proQ (RNA chaperone ProQ) in Proteus mirabilis

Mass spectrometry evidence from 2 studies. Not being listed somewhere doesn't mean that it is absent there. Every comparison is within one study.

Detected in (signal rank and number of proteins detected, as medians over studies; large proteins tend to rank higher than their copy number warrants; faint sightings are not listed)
- biofilm (Proteus mirabilis with Escherichia coli) | #570 of 5300 (1 study)
- biofilm (Proteus mirabilis with Escherichia coli with Enterococcus faecalis) | #640 of 5700 (1 study)
- cultured cells | #410 of 1700 (1 study)
- biofilm (Proteus mirabilis with Enterococcus faecalis) | #730 of 5000 (1 study)